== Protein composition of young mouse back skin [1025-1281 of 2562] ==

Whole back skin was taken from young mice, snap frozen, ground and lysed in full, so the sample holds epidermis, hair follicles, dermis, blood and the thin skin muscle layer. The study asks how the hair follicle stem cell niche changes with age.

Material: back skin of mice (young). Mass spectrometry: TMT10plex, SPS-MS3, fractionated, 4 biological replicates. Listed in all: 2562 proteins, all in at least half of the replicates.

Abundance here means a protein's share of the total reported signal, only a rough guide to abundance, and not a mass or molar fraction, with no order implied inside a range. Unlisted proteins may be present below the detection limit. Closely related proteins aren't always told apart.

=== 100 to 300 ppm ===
- Acox1
- Asah1
- Atp5mg
- Ca2
- Capza1
- Cd2ap
- Cd74
- Copb1
- Csnk1a1
- Efhd2
- Eif2s3y/Eif2s3x
- Eif3l
- Esyt2
- Fam83h
- Fech
- Fetub
- Impa1
- Iqgap2
- Kras
- Krt32
- Lox
- Manf
- Mtpn
- Myh8
- Ndufv1
- Nudc
- Pdxk
- Pfdn6
- Pgm1
- Psma4
- Puf60
- Rpl28
- Ruvbl2
- Sec14l4
- Serpina3m
- Sf3b3
- Slc25a12
- Spr
- Srp72
- Srsf3
- Tpd52l2
- Uchl3/Uchl4
- Xpnpep1
- Xpo1
- Ywhaq

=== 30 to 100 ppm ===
- Aacs
- Aadac
- Aars1
- Abcc4
- Abhd12
- Acads
- Acp3
- Acy1
- Adh5
- Agk
- Ak1
- Ak3
- Alcam
- Aldh3a2
- Ank2
- Ap2a1
- Arf6
- Arhgap1
- Arl3
- Atp2b4
- Atp6v1e1
- Blvrb
- Bsg
- Bzw1
- C1qbp
- C5
- C8b
- Cald1
- Cbr3
- Cbx5
- Cd34
- Chchd3
- Chd4
- Cirbp
- Cltb
- Cnp
- Coch
- Cops4
- Coro1b
- Cotl1
- Cpt1a
- Crabp2
- Creg1
- Crk
- Crkl
- Cryab
- Cse1l
- Csnk2a2
- Ctsc
- Ctsh
- Cttn
- Dab2
- Ddt
- Dhrs1
- Dhrs7
- Dnajb1
- Dnajb4
- Dnm1
- Dpp4
- Dsg4
- Dynll1
- Eif2s1
- Eif3d
- Eif3e
- Eif4a3
- Eif4b
- Eif4h
- Endod1
- Epcam
- Erlin2
- Farsb
- Fcgbp
- Fkbp2
- Fkbp3
- Fkbp4
- Galnt2
- Gart
- Gbp2
- Gcn1
- Ggh
- Gna13
- Gnaq
- Gns
- Gpld1
- Gpx8
- Grb2
- Hephl1
- Hmcn1
- Hpcal1
- Hprt1
- Hsd17b12
- Hsdl2
- Iars2
- Icam1
- Idh3a
- Itgam
- Itgav
- Itgb1
- Ivd
- Kctd12
- Kpnb1
- Krt23
- Krtap19-1
- Lasp1
- Letm1
- Lima1
- Lxn
- Maoa
- Mapk1
- Mat2a
- Mecr
- Mogs
- Mrc2
- Mta2
- Mybpc1
- Myo1b
- Myoz1
- Nans
- Naxd
- Ndufa4l2
- Ndufa6
- Ndufab1
- Ndufs4
- Nefm
- Nfkb1
- Nptn
- Nt5c
- Nt5c3a
- Nt5e
- Nudt16
- Nup62
- Nutf2
- Ola1
- Opa1
- Osbp
- Otub1
- Parva
- Pccb
- Pck2
- Pdlim5
- Pgam2
- Pgp
- Phpt1
- Pmm2
- Ppig
- Ppp1r12a
- Ppp1r13l
- Ppt1
- Prdx3
- Prep
- Psip1
- Psmb3
- Psmd13
- Psmd4
- Psmd5
- Psmd6
- Ptk7
- Ptpn11
- Ptpn6
- Purb
- Ranbp2
- Rbbp9
- Rbm39
- Rcn2
- Rpl12
- Rpl19
- Rpl27
- Rpl35
- Rplp1
- Rps23
- Rras
- S100a9
- Septin5
- Serpinb8
- Serpinf2
- Sf3a1
- Sf3b1
- Sf3b2
- Sgcd
- Shmt1
- Shmt2
- Skp1
- Slc25a3
- Smarca5
- Snrnp200
- Snrnp70
- Sntb2
- Snx1
- Snx6
- Snx9
- Sod3
- Spcs2
- Sqor
- Srpx2
- Stard5
- Stom
- Stoml2
- Sucla2
- Tapbp
- Tjp1
- Tomm70
- Top1
- Ube2l3
- Ugdh
- Uqcrh
- Vars1
- Vcan
- Vps26a
- Vtn
- Vwa1
- Yars1
- Ywhah